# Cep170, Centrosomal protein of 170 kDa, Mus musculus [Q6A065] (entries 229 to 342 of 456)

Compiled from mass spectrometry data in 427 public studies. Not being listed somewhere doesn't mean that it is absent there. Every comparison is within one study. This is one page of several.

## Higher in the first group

- organic phase (non-RNA-bound) protein fraction (OOPS) of mouse iKras pancreatic ductal adenocarcinoma cells | Kras G12D induction (doxycycline 24 h) vs uninduced | 1.6× (n=8)
- immortalized bone-marrow-derived macrophages from mice | Pam3CSK4 (100 ng/mL, 6 h) vs untreated | 1.6× (n=3)
- immortalized bone-marrow-derived macrophages from mice | extracellular Kdo2-lipid A (1 ng/mL, 24 h) vs untreated | 1.5× (n=3)
- livers of 5-week-old HyD-LIR flox/flox mice | hepatocyte-specific HyD-LIR-Venus expression (Alb-Cre) vs HyD-LIR flox/flox control without Cre | 1.9×
- liver of male C57BL/6 mice | CCl4 vs olive oil control | 1.5× (n=3)
- livers of adult female mice after 24 h fasting | hepatocyte Tsc1 knockout with RagA GTP vs wild type | 1.6× (n=4)
- cytoplasmic fraction of livers from 3-month-old C57BL/6 mice | hepatocyte-specific Atg7 knockout vs control | 2.3×
- quiescent primary lung fibroblasts from mice, grown to confluence in culture | 450 mOsm/l medium vs 350 mOsm/l control, both at 37 °C | 1.3× (n=2)
- mouse prostate cancer MPC3 cells | RNF185 shRNA knockdown vs empty pLKO vector control | 1.9× (n=3)
- neocortex lysate of CD-1 mice | E15.5 vs E14 | 1.5× (n=3)
- pancreas of mice | cerulein-induced acute pancreatitis vs sham | 1.8× (n=6)
- primary hepatocytes isolated from liver of adult male C57BL/6NTac mice and 2D-cultured vs liver of adult male C57BL/6NTac mice | 24 h 2D culture of primary hepatocytes vs whole liver | 2.8× (n=8)

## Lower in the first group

- primary B cells from mouse lymph nodes, activated in culture | LPS + IL-4 stimulation vs naive | 2.4× (n=3)
- primary B cells from mouse lymph nodes | activated vs naive | 2.1× (n=3)
- brain of C57BL/6J mice | 4 weeks vs 1 week of age | 2.4× (n=9)
- cultured primary cortical neurons from mouse embryos (DIV7) | glutamate (240 min) vs untreated | 2× (n=3)
- mouse embryonic fibroblasts and early iPSC colonies during reprogramming with Yamanaka factors | CYLD-deficient vs wild-type, day 3 of reprogramming | 1.5× (n=3)
- mouse embryonic fibroblasts and early iPSC colonies during reprogramming with Yamanaka factors | CYLD-deficient vs wild-type, day 4 of reprogramming | 2.1× (n=3)
- mouse embryonic fibroblasts and early iPSC colonies during reprogramming with Yamanaka factors | day 3 vs day 0 of reprogramming, wild-type | 2.3× (n=3)
- mouse embryonic fibroblasts and early iPSC colonies during reprogramming with Yamanaka factors | day 3 vs day 0 of reprogramming, CYLD-deficient | 2.3× (n=3)
- epiblast-like cells differentiated for 48 h from mouse J1 embryonic stem cells vs naive mouse J1 embryonic stem cells cultured in 2i/LIF | epiblast-like cells (48 h differentiation) vs naive embryonic stem cells, both wild type | 2.2× (n=3)
- liver of male C57BL/6 mice | NPLC0393 vs no NPLC0393, both with CCl4 | 1.4× (n=3)
- cytoplasmic fraction of livers from 3-month-old C57BL/6 mice | p62 T352A knock-in vs p62 wild type, both with hepatocyte Atg7 knockout | 3×
- CD11b-positive microglia isolated from cerebrum of mice | APP NL-G-F knock-in vs wild type, 12 months old | 1.9× (n=3)
- mouse NIH-3T3 fibroblasts | valinomycin vs vehicle | 1.8× (n=3)
- YFP-high sorted Purkinje neurons of mice | Mfn2 knockout vs control, at 8 weeks | 2.2× (n=3)
- testes of adult mice | Mov10l1 conditional knockout vs littermate control | 6× (n=5)
- testis of six-week-old male C57 mice | NHWD870 (4 mg/kg, 3 weeks) vs untreated | 1.3× (n=3)

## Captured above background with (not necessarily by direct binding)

- brain tissue of wild-type and R6/2 Huntington's disease model mice, co-immunoprecipitation | anti-RBM5 rabbit antibody pull-down vs no-antibody control, wild type | quantified only in WT RBM5 rabbit Ab (n=4)
- anti-PKA phospho-substrate (RRXS/T) pull-downs from wild-type mouse brain | PKA phospho-substrate antibody pull-down vs IgG control | quantified only in PKA substrate IP (n=4)
- streptavidin pull-downs from brainstem of adult mice | TH-Cre;Rosa26-TurboID biotinylated-protein pull-down vs wild-type without TurboID | 11× (n=3)
- streptavidin pull-downs from cortex of adult mice | Camk2a-TurboID neuron pull-down vs no-TurboID control pull-down | 4.8× (n=3)
- anti-GR ChIP pull-downs from mouse embryonic fibroblasts | anti-GR pull-down vs IgG pull-down, in wild-type cells | 3.2× (n=3)
- ChIP pull-downs of crosslinked chromatin from mouse R1E embryonic stem cells | TRF2 ChIP vs IgG ChIP | 69× (n=4)
- acyl-biotin exchange pull-downs from immortalized mouse bone marrow-derived macrophages | hydroxylamine-treated vs no-hydroxylamine control, untreated cells | 16× (n=3)
- acyl-biotin exchange pull-downs from immortalized mouse bone marrow-derived macrophages | hydroxylamine-treated vs no-hydroxylamine control, LPS-stimulated cells | 32× (n=3)
- streptavidin pull-downs of biotinylated proteins from mouse im-PSC-C2 pancreatic fibroblasts | BirA*-GIT1 proximity labelling vs BirA* alone | 4.3× (n=3)
- streptavidin pull-downs from medial forebrain bundle of adult mice with APEX2 expressed in dopaminergic neurons | APEX2 labeling vs APEX2-negative control | quantified only in MFB APEX2 (n=4)
- streptavidin pull-downs with biotinylated RNA oligonucleotides from lysate of mouse NSC-34 cells | Biotin-pd7SK pull-down vs scrambled Biotin-scr control | 7.3× (n=3)
- streptavidin pull-downs from plantar paw skin of adult mice fed biotin water | Advillin-Cre TurboID vs Cre-negative control, both given biotin water | 28× (n=9)
- streptavidin pull-downs from somatosensory cortex of Tlx3-Cre mice (layer 5 IT neurons) | PSD-targeted TurboID vs no TurboID | quantified only in Tlx3 PSD (n=2)
- streptavidin pull-downs from somatosensory cortex of Sim1-Cre mice (layer 5 PT neurons) | PSD-targeted TurboID vs no TurboID | quantified only in Sim1 PSD (n=2)
- streptavidin pull-downs from striatum of adult mice with APEX2 expressed in dopaminergic neurons | APEX2 labeling vs APEX2-negative control | quantified only in Str APEX2 (n=4)

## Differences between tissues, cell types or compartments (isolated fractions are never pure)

- Mus musculus | brain capillary fraction vs whole brain lysate | 2.1× lower (n=4)
- Mus musculus | isolated brain endothelial cells vs full brain tissue | 4.6× lower (n=4)
- Mus musculus | GFP-positive interneurons vs GFP-negative cells, both from sham mice | 2× higher (n=6)
- Mus musculus | dorsal spinal cord vs dorsal root ganglia | 3.2× higher (n=6)
- Mus musculus | kidney vs brain | 3.7× lower (n=2)
- Mus musculus | kidney vs brain | 3.6× lower (n=2)
- Mus musculus | liver vs brain | 4× lower (n=2)
- Mus musculus | liver vs brain | 3.2× lower (n=2)
- Mus musculus nuclear extract | lung vs liver, ZT7 | 2.5× higher (n=3)
- Mus musculus nuclear extract | lung vs liver, ZT10 | 4.6× higher (n=3)
- Mus musculus T-cell blasts | exosomes vs parental cell lysate | 2.2× higher (n=3)
- Mus musculus T-cell blasts | TIS vs parental cell lysate | 2.3× higher (n=3)

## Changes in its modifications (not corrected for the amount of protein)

- S1008 phosphorylation (Q6A065): cortex of 4-6 week-old mice | TrkC D240A;D242A knock-in vs wild type | 1.5× lower (n=4)
- S1008 phosphorylation (Q6A065): quiescent primary lung fibroblasts from mice, grown to confluence in culture | 450 mOsm/l medium vs 350 mOsm/l control, both at 37 °C | 1.4× higher (n=2)
- S1008 phosphorylation (Q6A065): mouse NMuMG mammary epithelial cells stably expressing the indicated construct | Fgfr2 lacking exon 18 vs full-length Fgfr2 | 2.9× higher (n=4)
- S1008+S1031 phosphorylation (Q6A065): cortex of 4-6 week-old mice | TrkC D240A;D242A knock-in vs wild type | 1.4× lower (n=4)
- S1040 phosphorylation (Q6A065): mouse 3T3-L1 adipocytes differentiated in culture | insulin (100 nM, 10 min) vs no insulin, in control cells | 3.2× lower (n=6)
- S1040 phosphorylation (Q6A065): mouse 3T3-L1 adipocytes differentiated in culture | insulin (100 nM, 10 min) vs no insulin, in TNF-treated cells | 2.5× lower (n=4)
- S1040 phosphorylation (Q6A065): mouse 3T3-L1 adipocytes differentiated in culture | insulin (100 nM, 10 min) vs no insulin, in MPQ-treated cells | 2.3× lower (n=4)
- S1040 phosphorylation (Q6A065): mouse 3T3-L1 adipocytes differentiated in culture | chronic insulin vs untreated, both insulin-stimulated | 3.1× higher (n=4)
- S1048 phosphorylation (Q6A065): mouse 3T3-L1 adipocytes differentiated in culture | insulin (100 nM, 10 min) vs no insulin, in dexamethasone-treated cells | 2.3× lower (n=4)
- S1048 phosphorylation (Q6A065): mouse Ba/F3 pro-B cells expressing JAK2 | ruxolitinib and EPO vs EPO alone, wild-type JAK2 | 4.7× lower (n=4)
- S1048 phosphorylation (Q6A065): quiescent primary lung fibroblasts from mice, grown to confluence in culture | 450 mOsm/l medium vs 350 mOsm/l control, both at 37 °C | 2.1× higher (n=2)
- S1102 phosphorylation (Q6A065): mouse 3T3-L1 adipocytes differentiated in culture | insulin (100 nM, 10 min) vs no insulin, in control cells | 1.8× lower (n=6)
- S1102 phosphorylation (Q6A065): mouse 3T3-L1 adipocytes differentiated in culture | insulin (100 nM, 10 min) vs no insulin, in MPQ-treated cells | 1.8× lower (n=4)
- S1102 phosphorylation (Q6A065): mouse 3T3-L1 adipocytes differentiated in culture | chronic insulin vs untreated, both insulin-stimulated | 2.1× higher (n=4)
- S1102 phosphorylation (UID17925): mouse IB10 embryonic stem cells | 0.1 Gy X-rays vs unirradiated, 4 h after irradiation | 3.4× lower (n=6)
- S1102 phosphorylation (UID17925): mouse IB10 embryonic stem cells | 1 Gy X-rays vs unirradiated, 4 h after irradiation | 2.9× lower (n=6)
- S1102 phosphorylation (Q6A065): mouse NIH3T3 cell clones stably expressing human Erk1 | day 3 vs day 1 after plating, Erk1 R84H | 2.4× lower (n=3)
- S1102 phosphorylation (Q6A065): mouse NMuMG mammary epithelial cells stably expressing the indicated construct | full-length Fgfr2 overexpression vs GFP | 1.5× higher (n=4)
- S1102 phosphorylation (Q6A065): mouse NMuMG mammary epithelial cells stably expressing the indicated construct | Fgfr2 lacking exon 18 overexpression vs GFP | 1.7× higher (n=4)
- S1104 phosphorylation (Q6A065): mouse 3T3-L1 adipocytes differentiated in culture | insulin (100 nM, 10 min) vs no insulin, in MPQ-treated cells | 2.4× lower (n=4)
- S1104 phosphorylation (Q6A065): mouse 3T3-L1 adipocytes differentiated in culture | insulin (100 nM, 10 min) vs no insulin, in antimycin A-treated cells | 2.4× lower (n=4)
- S1123 phosphorylation (Q6A065): quiescent primary lung fibroblasts from mice, grown to confluence in culture | 450 mOsm/l medium vs 350 mOsm/l control, both at 37 °C | 1.4× higher (n=2)
- S1150 phosphorylation (Q6A065): 3T3-L1 adipocytes differentiated in culture from fibroblasts | insulin stimulation vs no insulin, both untreated | 6× higher (n=4)
- S1150 phosphorylation (Q6A065): mouse 3T3-L1 adipocytes differentiated in culture | insulin (100 nM, 10 min) vs no insulin, in control cells | 6.2× higher (n=6)
- S1150 phosphorylation (Q6A065): mouse 3T3-L1 adipocytes differentiated in culture | insulin (100 nM, 10 min) vs no insulin, in chronic insulin-treated cells | 4.1× higher (n=4)
- S1150 phosphorylation (Q6A065): mouse 3T3-L1 adipocytes differentiated in culture | insulin (100 nM, 10 min) vs no insulin, in dexamethasone-treated cells | 5.3× higher (n=4)
- S1150 phosphorylation (Q6A065): mouse 3T3-L1 adipocytes differentiated in culture | insulin (100 nM, 10 min) vs no insulin, in TNF-treated cells | 4.7× higher (n=4); this study has 2 more such comparisons
- S1150 phosphorylation (Q6A065): mouse Ba/F3 pro-B cells expressing JAK2 | ruxolitinib and EPO vs EPO alone, wild-type JAK2 | 4.4× lower (n=4)
- S1150 phosphorylation (Q6A065): quiescent primary lung fibroblasts from mice, grown to confluence in culture | 32 °C vs 37 °C, both in 350 mOsm/l medium | 3.1× lower (n=2)
- S1150 phosphorylation (Q6A065): mouse NMuMG mammary epithelial cells stably expressing the indicated construct | Fgfr2 lacking exon 18 overexpression vs GFP | 7.4× higher (n=4)
- S1150 phosphorylation (Q6A065): mouse NMuMG mammary epithelial cells stably expressing the indicated construct | Fgfr2 lacking exon 18 fused to Bicc1 vs full-length Fgfr2 fused to Bicc1 | 3.3× higher (n=3)
- S1150 phosphorylation (Q6A065): isolated pancreatic islets of mice | norepinephrine (30 min) vs untreated | 1.4× lower (n=3)
- S1152 phosphorylation (Q6A065): mouse 3T3-L1 adipocytes differentiated in culture | insulin (100 nM, 10 min) vs no insulin, in MPQ-treated cells | 8.7× higher (n=4)
- S1152 phosphorylation (Q6A065): mouse 3T3-L1 adipocytes differentiated in culture | insulin (100 nM, 10 min) vs no insulin, in antimycin A-treated cells | 8.1× higher (n=4)
- S1152 phosphorylation (Q6A065): isolated pancreatic islets of mice | norepinephrine (30 min) vs untreated | 1.5× lower (n=3)
- S1155 phosphorylation (Q6A065): 3T3-L1 adipocytes differentiated in culture from fibroblasts | insulin stimulation vs no insulin, both untreated | 10× higher (n=4)
- S1155 phosphorylation (Q6A065): mouse Ba/F3 pro-B cells expressing JAK2 | JAK2 V617F vs wild-type JAK2, both untreated | 29× lower (n=4)
- S1155 phosphorylation (Q6A065): mouse Ba/F3 pro-B cells expressing JAK2 | EPO vs untreated, wild-type JAK2 | 17× lower (n=4)
- S1155 phosphorylation (Q6A065): mouse Ba/F3 cells expressing FLT3-ITD with the insertion in the tyrosine kinase domain | quizartinib (24 h) vs untreated | 7.8× higher (n=4)
- S1155 phosphorylation (Q6A065): mouse NIH3T3 cell clones stably expressing human Erk1 | day 3 vs day 1 after plating, Erk1 R84H | 9.1× lower (n=3)
- S1155 phosphorylation (Q6A065): mouse NMuMG mammary epithelial cells stably expressing the indicated construct | full-length Fgfr2 overexpression vs GFP | 1.6× higher (n=4)
- S1155 phosphorylation (Q6A065): mouse NMuMG mammary epithelial cells stably expressing the indicated construct | Fgfr2 lacking exon 18 overexpression vs GFP | 2.3× higher (n=4)
- S1157 phosphorylation (Q6A065): Erk1-knockout, Erk2-null mouse embryonic stem cells expressing analogue-sensitive Erk2 Q103A and inducible cRAF-ErT2 | 4OHT induction of cRAF-ErT2 (2 h) vs non-induced, both with DMSO | 1.8× higher (n=3)
- S1188 phosphorylation (Q6A065): quiescent primary lung fibroblasts from mice, grown to confluence in culture | 450 mOsm/l medium vs 350 mOsm/l control, both at 37 °C | 1.3× lower (n=2)
- S1188 phosphorylation (Q6A065): mouse NIH3T3 cell clones stably expressing human Erk1 | day 3 vs day 1 after plating, wild-type Erk1 | 2.6× lower (n=3)
- S1188 phosphorylation (Q6A065): mouse NIH3T3 cell clones stably expressing human Erk1 | day 3 vs day 1 after plating, Erk1 R84H | 2.6× lower (n=3)
- S1188 phosphorylation (Q6A065): mouse NIH3T3 cell clones stably expressing human Erk1 | day 3 vs day 1 after plating, Erk1 R84S | 2.2× lower (n=3)
- S1188 phosphorylation (Q6A065): mouse NMuMG mammary epithelial cells stably expressing the indicated construct | Fgfr2 lacking exon 18 overexpression vs GFP | 2.3× higher (n=4)
- S1195 phosphorylation (Q6A065): mouse NMuMG mammary epithelial cells stably expressing the indicated construct | Fgfr2 lacking exon 18 overexpression vs GFP | 1.9× higher (n=4)
- S1195 and/or S1200 phosphorylation (Q6A065): mouse Ba/F3 pro-B cells expressing JAK2 | JAK2 V617F vs wild-type JAK2, both untreated | quantified only in WT untreated (n=4)
- S1195 and/or S1200 phosphorylation (Q6A065): mouse Ba/F3 pro-B cells expressing JAK2 | EPO vs untreated, wild-type JAK2 | quantified only in WT untreated (n=4)
- S1195 and/or S1202 phosphorylation (Q6A065): quiescent primary lung fibroblasts from mice, grown to confluence in culture | 450 mOsm/l medium vs 350 mOsm/l control, both at 37 °C | 1.8× higher (n=2)
- S1200 phosphorylation (Q6A065): quiescent primary lung fibroblasts from mice, grown to confluence in culture | 450 mOsm/l medium vs 350 mOsm/l control, both at 37 °C | 2× higher (n=2)
- S1213 phosphorylation (Q6A065): mouse NMuMG mammary epithelial cells stably expressing the indicated construct | Fgfr2 lacking exon 18 overexpression vs GFP | 2.1× higher (n=4)
- S1213 phosphorylation (Q6A065): mouse NMuMG mammary epithelial cells stably expressing the indicated construct | Fgfr2 lacking exon 18 vs full-length Fgfr2 | 1.6× higher (n=4)
- S1213 phosphorylation (Q6A065): mouse NMuMG mammary epithelial cells stably expressing the indicated construct | Fgfr2 lacking exon 18 fused to Bicc1 vs full-length Fgfr2 fused to Bicc1 | 1.7× higher (n=3)
- S122+S125 phosphorylation (Q6A065): cortex of 4-6 week-old mice | TrkC D240A;D242A knock-in vs wild type | 1.3× higher (n=4)
- S1229 and/or S1231 phosphorylation (Q6A065): quiescent primary lung fibroblasts from mice, grown to confluence in culture | 450 mOsm/l medium vs 350 mOsm/l control, both at 37 °C | 1.9× higher (n=2)
- S1237 phosphorylation (Q6A065): mouse 3T3-L1 adipocytes differentiated in culture | insulin (100 nM, 10 min) vs no insulin, in antimycin A-treated cells | 3.1× higher (n=4)